CEPT1 – Choline/ethanolaminephosphotransferase 1, Sus scrofa [A0A286ZML4]

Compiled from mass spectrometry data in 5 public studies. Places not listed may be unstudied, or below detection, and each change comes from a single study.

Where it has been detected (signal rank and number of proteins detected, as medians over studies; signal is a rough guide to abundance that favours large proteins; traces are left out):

  pituitary gland  #1100 of 6400 (1 study)
  pancreas  #1500 of 6900 (1 study)
  pancreatic ductal organoids  #1700 of 8300 (1 study)
  lung  #1500 of 6100 (1 study)
  jejunum  #1600 of 3500 (1 study)